# glutamine--fructose-6-phosphate aminotransferase (XP_005662547), Sus scrofa

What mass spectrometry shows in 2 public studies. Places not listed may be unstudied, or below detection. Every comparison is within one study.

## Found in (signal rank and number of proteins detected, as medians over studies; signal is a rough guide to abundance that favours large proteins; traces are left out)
adenohypophysis  no. 340 of 2600 (1 study)
liver  no. 690 of 1500 (1 study)

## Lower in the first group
liver of two-year-old female pigs; MIDY (mutant INS gene induced diabetes) vs wild type: 1.6× (n=4)